# Arylsulfatase B (Arsb) in Mus musculus

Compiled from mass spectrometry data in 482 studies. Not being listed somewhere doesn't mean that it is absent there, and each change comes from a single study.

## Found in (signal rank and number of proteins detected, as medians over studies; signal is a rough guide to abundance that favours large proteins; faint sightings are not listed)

microglia	#140 of 6000 (9 studies, middle half 74 to 270)
blood basophils	#140 of 3700 (1 study)
osteoclasts	#300 of 3400 (1 study)
inhibitory forebrain neurons	#370 of 3800 (1 study)
lineage-negative bone marrow cells	#390 of 4000 (1 study)
blood myeloid cells	#480 of 6000 (1 study)
J774A.1 cells	#490 of 5900 (1 study)
forearm bone	#510 of 6400 (1 study)
forebrain excitatory neurons	#460 of 4700 (1 study)
pelvis	#540 of 6100 (1 study)
liver sinusoidal endothelial cells	#560 of 6500 (1 study)
femur	#570 of 6200 (1 study)
calvaria	#500 of 4600 (1 study)
preosteoclasts	#560 of 5600 (1 study)
bone marrow inflammatory monocytes	#620 of 6700 (1 study)
podocytes	#680 of 7400 (1 study)
cultured microglia	#680 of 7000 (1 study)
cerebrospinal fluid	#320 of 1500 (6 studies, 260 to 440)
astrocytes	#700 of 6800 (2 studies, 680 to 710)
GT1-7 cells	#540 of 3700 (1 study)
natural killer cells	#650 of 4600 (1 study)
kidney tubules	#800 of 6100 (2 studies, 640 to 940)
bone marrow neutrophils	#690 of 4000 (3 studies, 330 to 850)
reprogrammed hepatocytes	#720 of 3800 (1 study)
bone marrow	#790 of 4400 (4 studies, 160 to 1600)
Hoxb8-derived neutrophils	#740 of 3900 (1 study)
cortical GFP-negative cells	#740 of 3900 (2 studies, 540 to 940)
splenic red pulp macrophages	#970 of 6400 (1 study)
cecal contents (microbial community with Mus musculus)	#550 of 1800 (1 study)
liver endothelial cells	#830 of 4100 (1 study)
hepatocytes	#1100 of 6600 (3 studies, 580 to 2100)
urine	#330 of 600 (4 studies, 260 to 410)
leukemia stem cells	#1000 of 6100 (2 studies, 540 to 1600)
primary hepatocytes	#970 of 4900 (2 studies, 960 to 980)
lung neutrophils	#870 of 4000 (2 studies, 380 to 1400)
cortico-hippocampal neurons	#860 of 3800 (1 study)
forebrain	#1200 of 7600 (1 study)
macrophages	#1100 of 5500 (2 studies)
3T3-L1 adipocytes	#780 of 3000 (1 study)
dorsal root ganglion macrophages	#630 of 1900 (1 study)
skin fibroblasts	#1100 of 5400 (1 study)
Hoxb8-derived macrophages	#1000 of 4300 (1 study)
pancreatic islets	#1400 of 7200 (4 studies, 1000 to 1900)
pancreatic beta cells	#840 of 2700 (2 studies, 360 to 1300)
hippocampal CA pyramidal cell layer	#1000 of 3800 (1 study)
Y1 cells	#990 of 3400 (1 study)
Renca cells	#520 of 920 (1 study)
brain endothelial cells	#1200 of 4900 (4 studies, 810 to 1700)
ovary	#1400 of 6900 (2 studies, 1100 to 1800)
bone marrow-derived macrophages	#1200 of 4300 (10 studies, middle half 800 to 1600)
cortical astrocytes	#1600 of 6500 (1 study)
midbrain	#1400 of 5100 (1 study)
cortical cultures (Mus musculus with Human alphaherpesvirus 1)	#1200 of 4100 (1 study)
dentate gyrus granule cell layer	#1200 of 3700 (1 study)
hippocampal slice culture	#850 of 1800 (1 study)
RAW264.7 cells	#1400 of 4900 (5 studies, 350 to 2200)
kidney	#1500 of 5200 (22 studies, middle half 1200 to 1700)
lymph node fibroblastic reticular cells	#1100 of 2800 (1 study)
bone marrow monocytes	#1300 of 4100 (1 study)
N9 microglia	#1700 of 6300 (1 study)
EpH4 cells	#890 of 1800 (1 study)
spinal cord macrophages	#1900 of 8400 (1 study)
thalamus	#2000 of 8800 (1 study)
back skin dermis	#920 of 1900 (1 study)
cultured hippocampal neurons	#1400 of 4400 (1 study)
AML cells	#1600 of 5600 (1 study)
saliva	#1200 of 2700 (1 study)
cortex	#1400 of 4200 (3 studies, 640 to 2300)
renal proximal tubule cells	#1000 of 2000 (1 study)
cortical cultures	#1500 of 4200 (1 study)
ear dermis	#1000 of 2000 (1 study)
NCU10K cells	#1400 of 3600 (1 study)
hippocampus	#1500 of 4400 (37 studies, middle half 1300 to 1900)
cerebral cortex	#1600 of 4800 (14 studies, middle half 1300 to 2300)
pancreatic cancer cells	#2000 of 7100 (1 study)
tenocytes	#1800 of 6200 (1 study)
immortalized bone marrow-derived macrophages	#1700 of 5100 (3 studies, 960 to 4000)
C2C12 cells	#1900 of 6100 (2 studies, 1500 to 2300)
cerebellum	#1800 of 5500 (7 studies, 440 to 2400)
liver	#1800 of 5200 (72 studies, middle half 1500 to 2200)
mixed forebrain culture	#1500 of 3300 (1 study)
induced regulatory T cells	#1600 of 3800 (1 study)
bone marrow-derived dendritic cells	#1300 of 2600 (1 study)
Ba/F3 cells	#1800 of 4900 (1 study)
bone marrow-derived dendritic cells (Mus musculus with Murine coronavirus)	#1300 of 2600 (1 study)
MutuDC cells	#2100 of 6400 (1 study)
calvarial osteoblasts	#1800 of 4800 (1 study)
gonadal adipose tissue	#2100 of 6400 (1 study)
blood progenitor cells	#2400 of 8300 (1 study)
C2C12 myotubes	#1600 of 3800 (3 studies, 1600 to 2600)
nucleus accumbens	#2000 of 5400 (1 study)
spleen	#2200 of 6600 (11 studies, middle half 1900 to 2500)
retina	#2100 of 5800 (7 studies, 1600 to 3300)
lung tumor	#2100 of 5500 (1 study)
synovial fluid	#1200 of 2000 (1 study)
pericytes	#2000 of 5000 (1 study)
BV-2 cells	#2200 of 6200 (3 studies, 1900 to 2400)
hypothalamus	#2200 of 6200 (6 studies, 1300 to 3500)
bone marrow-derived macrophages (Mus musculus with Mycobacterium avium)	#1300 of 2100 (1 study)
mIMCD3 cells	#2100 of 5400 (1 study)
epididymal white adipose tissue	#2200 of 6200 (3 studies, 1700 to 2700)
jejunum	#2500 of 7600 (2 studies, 1700 to 3300)
neural stem cells	#1800 of 4000 (3 studies, 810 to 6100)
CD8+ T cells	#2100 of 5100 (8 studies, middle half 1300 to 2700)
alveolar macrophages	#1800 of 4000 (1 study)
MIN6 cells	#2200 of 5600 (2 studies, 1500 to 2900)
brown adipose tissue	#2100 of 5300 (6 studies, 1800 to 3800)
brain	#2200 of 5500 (38 studies, middle half 1700 to 2600)
kidney (Mus musculus with Mouse kidney parvovirus)	#1400 of 2100 (1 study)
dorsal root ganglion	#2600 of 7900 (3 studies, 2500 to 3100)
BMA3.1A7 cells	#2200 of 5500 (1 study)
striatum	#2200 of 5400 (6 studies, 1300 to 2900)
subcutaneous adipose tissue	#2400 of 6200 (2 studies, 1300 to 3400)
fibroblasts	#2400 of 6400 (2 studies)
visceral adipose tissue	#2400 of 6300 (2 studies, 1500 to 3400)
circle of Willis	#2000 of 4000 (1 study)
hematopoietic progenitor cells	#2500 of 6600 (1 study)
hepatoma cells	#2900 of 8600 (1 study)
activated splenocytes	#2300 of 5000 (1 study)
lung fibroblasts	#2700 of 7100 (1 study)
cancer-associated fibroblasts	#2400 of 5500 (1 study)
immortalized macrophages	#1900 of 3400 (2 studies, 1100 to 2800)
embryonic fibroblasts	#2600 of 6400 (20 studies, middle half 1800 to 3300)
ventral tegmental area	#1900 of 3200 (1 study)
corpus callosum	#2400 of 5100 (2 studies, 2200 to 2600)
adipose tissue	#2700 of 6500 (1 study)
CD4+ T cells	#2900 of 7100 (6 studies, 1700 to 4400)
spinal cord stem cell cultures	#2400 of 4900 (1 study)
brainstem	#2400 of 5000 (2 studies, 2200 to 2600)
sublingual gland	#2200 of 3900 (1 study)
prefrontal cortex	#2600 of 5600 (4 studies, 1500 to 3100)
Neuro-2a cells	#3000 of 7200 (2 studies, 2000 to 4000)
neuroblastoma tumor	#3200 of 8200 (2 studies, 1400 to 5000)
pancreatic epithelial cells	#2600 of 5400 (1 study)
neural retina	#2900 of 6200 (2 studies, 2600 to 3100)
hippocampal neurons	#3100 of 7300 (2 studies, 1400 to 4800)
sciatic nerve	#3000 of 6700 (4 studies, 2700 to 3700)
subcutaneous white adipose tissue	#2900 of 6100 (3 studies, 2500 to 3100)
NSC-34 cells	#2900 of 6300 (1 study)
cytotoxic T cells	#3000 of 6700 (4 studies, 1900 to 4100)
lung	#3000 of 6300 (11 studies, middle half 2700 to 3400)
B16 cells	#2800 of 5600 (1 study)
colon	#3500 of 8800 (3 studies, 2400 to 4000)
intestine	#3400 of 7600 (3 studies, 1600 to 4900)
mini-oocytes	#3100 of 6000 (1 study)
kidney medullary cells	#2600 of 4200 (1 study)
olfactory bulb	#2900 of 5200 (2 studies, 1800 to 4000)
Hoxb8 progenitor cells	#2800 of 4800 (1 study)
γδT17 cells	#3100 of 6100 (1 study)
Hepa 1-6 cells	#3600 of 7800 (1 study)
MEF cells	#2900 of 5100 (1 study)
T cells	#3500 of 7400 (1 study)
spermatogonia	#3500 of 7300 (1 study)
gonadal white adipocytes	#3600 of 7600 (1 study)
T-cell blasts	#2700 of 4100 (1 study)
B16-F10 cells	#3600 of 7400 (1 study)
kidney glomerulus	#3900 of 8800 (1 study)
submandibular gland	#2600 of 3900 (1 study)
primary neurons	#4200 of 9200 (1 study)
cortical neurons	#3500 of 6000 (5 studies, 1800 to 4600)
aorta	#3000 of 4600 (2 studies, 2700 to 3400)
skeletal muscle	#3900 of 7500 (2 studies, 3600 to 4200)
IMG microglial cells	#4000 of 7700 (2 studies, 3500 to 4400)
primary myoblasts	#3500 of 6000 (1 study)
glomerulus	#3600 of 6300 (3 studies, 1400 to 3800)
stomach	#4000 of 8000 (2 studies, 3900 to 4200)
NIH-3T3 cells	#3400 of 5700 (5 studies, 1700 to 4200)
thoracic aorta	#4000 of 7900 (1 study)
pancreas	#3900 of 7400 (2 studies, 3600 to 4200)
Th2 cells	#3800 of 7100 (1 study)
small cell lung cancer cells	#3500 of 5700 (1 study)
large intestine	#3900 of 7300 (1 study)
colon epithelial cells	#3900 of 7300 (2 studies, 3000 to 4900)
cardiomyocytes	#3400 of 5500 (1 study)
mammary xenograft tumor (Homo sapiens with Mus musculus)	#4200 of 8100 (1 study)
colon (Mus musculus with Citrobacter rodentium)	#3300 of 4700 (1 study)
peritoneal macrophages	#4000 of 6800 (1 study)
lung adenocarcinoma cells	#3700 of 5500 (1 study)
muscle stem cells	#3800 of 5900 (2 studies, 3300 to 4200)
embryo head	#4300 of 7400 (1 study)
thymus	#4400 of 7900 (2 studies, 4200 to 4700)
paw skin	#4300 of 6900 (2 studies, 4100 to 4400)
intestinal epithelial cells	#4400 of 7300 (1 study)
small intestine	#4600 of 6900 (1 study)
testis	#5200 of 8400 (3 studies, 4900 to 7300)
glomeruli	#5700 of 9700 (1 study)
anterior presomitic mesoderm	#5300 of 7800 (1 study)
posterior presomitic mesoderm	#5400 of 7800 (1 study)

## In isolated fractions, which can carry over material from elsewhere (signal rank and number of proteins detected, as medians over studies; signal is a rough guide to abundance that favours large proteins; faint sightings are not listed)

9091 pancreatic cancer cells, culture medium	#220 of 2700 (1 study)
small intestinal epithelial cells, cytosol	#630 of 4900 (1 study)
bone marrow neutrophils, neutrophil extracellular traps	#630 of 4600 (1 study)
kidney tubular epithelial cells, mitochondria	#350 of 1400 (1 study)
cancer-associated fibroblasts, culture medium	#560 of 3400 (1 study)
splenic dendritic cells, intracellular compartment	#390 of 1500 (1 study)
brain endothelial cells, culture medium	#470 of 2000 (1 study)
bone marrow, membranes	#1000 of 8500 (1 study)
liver, mitochondria	#660 of 2700 (1 study)
GT1-7 cells, mitochondria	#760 of 3400 (1 study)
J774 macrophages, light membranes	#760 of 3100 (1 study)
astrocytes, culture medium	#830 of 3400 (1 study)
8661 pancreatic cancer cells, culture medium	#770 of 2600 (1 study)
primary hepatocytes, culture medium	#830 of 2900 (1 study)
hippocampus, synaptosomes	#1500 of 8100 (1 study)
bone marrow neutrophils, neutrophil extracellular traps (Mus musculus with SFTS virus)	#1100 of 4200 (1 study)
striatum, synaptosomes	#1500 of 7800 (1 study)
cerebral cortex, synaptosomes	#1600 of 8100 (1 study)
small intestinal epithelial cells, membranes	#1600 of 6400 (1 study)
brain microvessels, microvascular fragments	#1900 of 9100 (1 study)
hippocampus, cytosol	#1800 of 7800 (1 study)
C2C12 cells, cytoplasm	#1800 of 6900 (1 study)
bone marrow, cytoplasm	#1900 of 7300 (1 study)
cerebral cortex, cytosol	#2400 of 8200 (1 study)

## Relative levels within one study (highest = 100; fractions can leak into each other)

kidney 100, liver 69, brain 54
lung 100, kidney 39, spleen 27
cultured microglia 100, microglia 93, BV-2 cells 19
kidney 100, brain 57, liver 56
kidney 100, bone marrow 96, liver 76, gonadal adipose tissue 53, down to skeletal muscle 8
dorsal root ganglion 100, dorsal spinal cord 88, sciatic nerve 78, paw skin 45
fractions of 4T1 cells: motile vesicles 100, 2800 g pellet 10, blebbisomes 8, large extracellular vesicles 3, down to small extracellular vesicles 2

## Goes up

quizartinib (24 h) vs untreated, in mouse Ba/F3 cells expressing FLT3-ITD with the insertion in the juxtamembrane domain: 2× (n=4)
Compound 27 Elovl1 inhibitor (5 days) vs vehicle, in cytoplasmic fraction of bone marrow cells from INR leukemic mice co-cultured with bone marrow endothelial cells: 1.7× (n=3)
4 weeks vs 1 week of age, in brain of C57BL/6J mice: 1.5× (n=9)
Zbed6 knockout vs wild type, in C2C12 mouse myoblast cells: 1.8×
Dot1l knockout vs wild type, in mouse CD8 T cells activated and expanded in culture for 8 days: 1.7× (n=4)
pexidartinib (PLX3397) microglia depletion vs untreated control, in cerebrospinal fluid of 3-month-old C57BL/6J mice: 3.5× (n=9)
lysolecithin lesion at 7 dpi vs no injection, in corpus callosum of mice: 2× (n=4)
lysolecithin lesion at 14 dpi vs no injection, in corpus callosum of mice: 2× (n=5)
CYLD-deficient vs wild-type, day 3 of reprogramming, in mouse embryonic fibroblasts and early iPSC colonies during reprogramming with Yamanaka factors: 1.6× (n=3)
Dmxl1 and Dmxl2 double knockout vs control sgRNA, in conditioned Opti-MEM medium (secretome) of doxycycline-induced Cas9 mouse embryonic fibroblasts: 11× (n=5)
4 weeks high-fat diet then 4 weeks chow vs 8 weeks regular chow, in epididymal visceral white adipose tissue of mice: 4.2× (n=5)
medium from Atg7 knockout adipocytes vs medium from wild type adipocytes, both on high-fat diet, in medium conditioned for 24 h by gonadal white adipose tissue adipocytes from high-fat-diet-fed mice: 1.5× (n=4)
day 4 neutrophils vs day 0 progenitors, control cells, in neutrophils differentiated from mouse Hoxb8 cells for 4 days vs mouse Hoxb8 cell-derived progenitors, before differentiation: 7.3× (n=3)
extracellular lipid IVa vs extracellular Kdo2-lipid A (1 ng/mL, 24 h), in immortalized bone-marrow-derived macrophages from mice: 5.6× (n=3)
wild-type Citrobacter rodentium infection vs uninfected, in intestinal epithelial cells isolated from the colon of mice: 1.3× (n=2)
Slc33a1 knockout with empty vector vs Slc33a1 cDNA add-back, in Slc33a1 knockout KPK mouse lung cancer cells: 1.8× (n=3)
old (20 months) vs young (3 months), in left ventricle of male C57BL/6J mice: 1.5× (n=5)
DEN-induced tumor vs nontumor tissue of DEN-treated mice, in mitochondria isolated from liver of adult C3H/HeJ mice: 1.9× (n=9)
IgE and IL-4 vs untreated, in cultured primary mouse mast cells: 2.1× (n=4)
day 21 vs day 7 of osteogenic differentiation, in matrix vesicles isolated from extracellular matrix of MC3T3-E1 mouse osteoblast cultures: 2.6× (n=3)
cycloheximide vs control, in mouse NIH/3T3 fibroblasts: 1.5× (n=4)
old (20 months) vs young (3 months), in right ventricle of male C57BL/6J mice: 1.7× (n=5)
old vs young, in back skin of mice: 1.4× (n=4)

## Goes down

anti-CD40 (40 h) vs naive, in B cells purified from lymph nodes of adult C57BL/6 mice: 7.4× (n=3)
anti-IgM (40 h) vs naive, in B cells purified from lymph nodes of adult C57BL/6 mice: 4.9× (n=3)
anti-IgM + anti-CD40 (40 h) vs naive, in B cells purified from lymph nodes of adult C57BL/6 mice: 8.8× (n=3)
anti-IgM + anti-CD40 + IL-4 (40 h) vs naive, in B cells purified from lymph nodes of adult C57BL/6 mice: 5.7× (n=3)
anti-IgM + IL-4 (40 h) vs naive, in B cells purified from lymph nodes of adult C57BL/6 mice: 3.2× (n=3)
GATA-2 -77 enhancer mutant vs wild type, in FACS-sorted blood progenitor cells from mice: 5.1× (n=3)
LPS (10 ng/ml, 24 h) vs untreated, in bone marrow-derived macrophages differentiated in vitro with M-CSF from C57BL/6J mice: 1.6× (n=4)
chronic inflammation vs control, in CD11b-low precursors, in Ly6C-high CD11b-low monocytes (homeostatic osteoclast precursors) sorted from bone marrow of mice: 2.5× (n=4)
CpG ODN 1668 vs vehicle control, in CD8+ T cells from mouse spleen expanded ex vivo: 2× (n=5)
CD3/CD28 stimulation for 48 h vs not stimulated, Foxk1 knockout, in CD8+ T cells from wild-type mice: 1.8× (n=4)
Kdm5b knockout pool vs wild type, in immortalized adult-derived mouse microglial (IMG) cells: 1.6× (n=3)
LPS (24 h) vs untreated, in wild type cells, in immortalized adult-derived mouse microglial (IMG) cells: 1.6× (n=3)
Pam3CSK4 (100 ng/mL, 6 h) vs untreated, in immortalized bone-marrow-derived macrophages from mice: 2.2× (n=3)
extracellular Kdo2-lipid A (1 ng/mL, 24 h) vs untreated, in immortalized bone-marrow-derived macrophages from mice: 6.6× (n=3)
transfected Kdo2-lipid A (1 ng/mL, 24 h) vs untreated, in immortalized bone-marrow-derived macrophages from mice: 1.9× (n=3)
Pam3CSK4 priming then transfected Kdo2-lipid A vs untreated, in immortalized bone-marrow-derived macrophages from mice: 1.6× (n=3)
Pam3CSK4 priming then transfected lipid IVa vs untreated, in immortalized bone-marrow-derived macrophages from mice: 2× (n=3)
Mycobacterium tuberculosis infection (MOI 5, 24 h) vs uninfected, in J774.2 mouse macrophage cells: 2.6× (n=3)
unilateral ureteral obstruction vs sham operation, in kidney of adult mice: 2× (n=5)
CCl4 vs olive oil control, in liver of male C57BL/6 mice: 1.3× (n=3)
high-fat diet vs chow diet, both vehicle-treated, in liver tissue of adult male C57BL/6N mice on a high-fat diet vs liver tissue of adult male C57BL/6N mice on a chow diet: 2.5× (n=3)
high-fat diet vs normal chow diet, in liver of adult male C57BL/6J mice: 3.9× (n=2)
4 weeks vs 1 week of age, in liver of C57BL/6J mice: 2.1× (n=10)
hepatocyte Tsc1 knockout vs wild type, in livers of adult female mice after 24 h fasting: 1.5× (n=4)
hepatocyte Tsc1 knockout with RagA GTP vs wild type, in livers of adult female mice after 24 h fasting: 1.5× (n=4)
advanced NASH (fibrotic) vs normal, in liver of mice: 1.8× (n=8)
high-fat diet vs regular chow diet, 6 months, in liver of Ldlr-deficient mice: 2.3× (n=6)
liver-specific Lonp1 knockout vs wild type, in liver of mice: 1.8× (n=3)
hepatocyte-specific Atg7 knockout vs control, in cytoplasmic fraction of livers from 3-month-old C57BL/6 mice: 1.6×
Ndufs4 knockout vs non-targeting control, in allograft tumors of mouse melanoma cells grown in C57BL/6 mice: 1.3× (n=4)
CpG vs mock, in MutuDC dendritic cell line from mouse: 2.1× (n=3)
bafilomycin A1 vs mock, in MutuDC dendritic cell line from mouse: 1.6× (n=3)

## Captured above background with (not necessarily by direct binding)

LysoTag lysosome IP vs mock IP, wild-type VPS35, in anti-HA pull-downs from immortalized mouse embryonic fibroblasts: 40× (n=6)
LysoTag lysosome IP vs mock IP, VPS35 D620N, in anti-HA pull-downs from immortalized mouse embryonic fibroblasts: 57× (n=6)
LysoTag lysosome IP vs mock IP, in anti-HA pull-downs from homozygous VPS35 D620N knock-in mouse embryonic fibroblasts: 17× (n=6)
TMEM192-3xHA Lyso-IP vs TMEM192-2xFlag control IP, in lysosomal immunoprecipitates from doxycycline-inducible Cas9 mouse embryonic fibroblasts expressing TMEM192 tags: 4.1× (n=4)
HRP-coated E. coli phagosome labeling vs unlabeled E. coli control, in phagosome lumen proximity-labeling pull-downs from immortalized mouse bone marrow-derived macrophages: quantified only in HRP E. coli (n=3)
LysoTag (L+) lysosome IP vs control (L-) IP, in lysosome immunoprecipitates from liver of adult mice: 120× (n=3)

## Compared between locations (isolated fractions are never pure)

MoVes vs small EVs, in extracellular vesicles from mouse 4T1 breast cancer cells: 45× higher (n=3)
MoVes vs large EVs, in extracellular vesicles from mouse 4T1 breast cancer cells: 28× higher (n=3)
MDVs vs parental mitochondria, PINK1 wild-type, in Mus musculus brain: 6.3× higher (n=3)
isolated brain endothelial cells vs full brain tissue, in Mus musculus: 2.3× higher (n=4)
GFP-positive interneurons vs GFP-negative cells, both from sham mice, in Mus musculus: 2.7× lower (n=6)
GFP-positive interneurons vs GFP-negative cells, both sham, in Mus musculus: 2.7× lower (n=6)
cTECs vs mTECs, in Mus musculus: 2.2× lower (n=3)
kidney vs brain, in Mus musculus: 1.8× higher (n=2)
kidney vs brain, in Mus musculus: 1.7× higher (n=2)
kidney vs liver, ZT4, in Mus musculus nuclear extract: 2.6× higher (n=3)
kidney vs liver, ZT7, in Mus musculus nuclear extract: 2.1× higher (n=3)
lobule layer 8 vs lobule layer 1, in hepatocytes sorted by CD73 and E-cadherin from mouse liver: 1.8× lower (n=5)
lung vs kidney, in Mus musculus: 2.2× higher (n=3)
pDC vs cDC1, in Mus musculus: 5.4× lower (n=4)
exosomes vs parental cell lysate, in Mus musculus T-cell blasts: 16× higher (n=3)
TIS vs parental cell lysate, in Mus musculus T-cell blasts: 5.9× higher (n=3)